Title: Bos taurus AFAP1L2 (Actin filament-associated protein 1-like 2)

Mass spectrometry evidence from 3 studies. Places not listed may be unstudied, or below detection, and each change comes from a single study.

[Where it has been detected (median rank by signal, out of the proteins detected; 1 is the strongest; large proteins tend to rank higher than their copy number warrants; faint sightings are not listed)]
arcuate nucleus — rank 1200 of 4300 (1 study)
testis — rank 1500 of 4400 (1 study)
kidney — rank 2700 of 5200 (1 study)